# Escherichia coli mscM Miniconductance mechanosensitive channel MscM

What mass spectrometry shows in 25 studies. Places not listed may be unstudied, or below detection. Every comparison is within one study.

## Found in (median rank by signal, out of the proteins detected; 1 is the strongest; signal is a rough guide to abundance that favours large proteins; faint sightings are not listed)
cultured cells; rank 990 of 2100 (20 studies, middle half 870 to 1200)
cultured cells (Escherichia coli with Escherichia virus T7); rank 1700 of 2700 (1 study)

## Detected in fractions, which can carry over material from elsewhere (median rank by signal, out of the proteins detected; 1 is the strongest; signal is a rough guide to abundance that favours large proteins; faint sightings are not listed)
cultured cells, membrane vesicles, gradient fraction 4; rank 100 of 2000 (1 study)
cultured cells, membrane vesicles, gradient fraction 3; rank 110 of 1600 (1 study)
cultured cells, membrane vesicles, gradient fraction 5; rank 130 of 2000 (1 study)
cultured cells, membrane vesicles, gradient fraction 2; rank 110 of 760 (1 study)
cultured cells, membrane vesicles, gradient fraction 6; rank 180 of 2000 (1 study)
cultured cells, membranes; rank 220 of 2000 (1 study)
cultured cells, membrane vesicles, gradient fraction 7; rank 230 of 2000 (1 study)
cultured cells, protein aggregates; rank 260 of 2400 (1 study)
cultured cells, membrane vesicles, gradient fraction 11; rank 260 of 1900 (1 study)
cultured cells, membrane vesicles, gradient fraction 8; rank 370 of 2000 (1 study)

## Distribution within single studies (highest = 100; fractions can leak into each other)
fractions of cultured cells: membrane vesicles, gradient fraction 4 100, membrane vesicles, gradient fraction 3 85, membrane vesicles, gradient fraction 5 76, membrane vesicles, gradient fraction 2 62, down to membrane vesicles 29
fractions of cultured cells: Tris/Triton X-100-soluble fraction 100, Tris/SDS-soluble fraction 97

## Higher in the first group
periplasmic hGH production (Hbp signal peptide) vs empty vector — Escherichia coli W3110 Δrha cells carrying a rhamnose-inducible expression vector, grown in LB — quantified only in Hbp-hGH (n=3)
periplasmic hGH production (OmpA signal peptide) vs empty vector — Escherichia coli W3110 Δrha cells carrying a rhamnose-inducible expression vector, grown in LB — quantified only in OmpA-hGH (n=3)

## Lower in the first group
lon E240K suppressor vs rnpA49 parent, both at 30 C — Escherichia coli K-12 MG1655 cultures — 1.4x (n=2)
evolved K4Me1 vs K4e parental strain — engineered formatotrophic Escherichia coli K4 strains — 3.8x (n=3)
evolved K4Me2 vs K4e parental strain — engineered formatotrophic Escherichia coli K4 strains — 2.9x (n=3)

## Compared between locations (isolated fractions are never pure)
Tris/Triton X-100-soluble fraction vs Tris-soluble fraction — Escherichia coli K-12 MG1655 cells grown in LB to early stationary phase — quantified only in Triton-soluble (n=3)
Tris/SDS-soluble fraction vs Tris-soluble fraction — Escherichia coli K-12 MG1655 cells grown in LB to early stationary phase — quantified only in SDS-soluble (n=3)